## acetyl-CoA carboxylase (Acc-1), Triticum aestivum [B2ZGL4]

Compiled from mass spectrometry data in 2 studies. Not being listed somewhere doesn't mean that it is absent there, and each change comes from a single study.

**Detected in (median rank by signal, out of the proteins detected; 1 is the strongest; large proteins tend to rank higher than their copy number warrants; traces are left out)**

- root	rank 140 of 6100 (1 study)
- leaf	rank 2000 of 4100 (1 study)

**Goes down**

- drought (20% PEG-6000, 8 days) vs control [leaves of hydroponically grown wheat seedlings (cultivar Leningradskaya 6)]: 1.4× (n=3)